Title: Hordeum vulgare A0A287KHA5 – Uncharacterized protein

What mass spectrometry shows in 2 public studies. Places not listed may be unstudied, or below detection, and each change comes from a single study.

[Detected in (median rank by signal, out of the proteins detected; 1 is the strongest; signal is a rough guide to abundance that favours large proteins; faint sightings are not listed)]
- root | rank 380 of 1900 (1 study)
- shoot | rank 1100 of 1800 (1 study)
- root tip | rank 2200 of 3900 (1 study)

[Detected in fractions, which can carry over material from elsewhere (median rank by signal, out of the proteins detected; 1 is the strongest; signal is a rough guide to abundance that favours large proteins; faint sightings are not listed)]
- root tip, chromosome-depleted fraction | rank 1100 of 4200 (1 study)

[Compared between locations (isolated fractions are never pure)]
- shoot vs root, untreated, in Hordeum vulgare: 3.4x lower (n=3)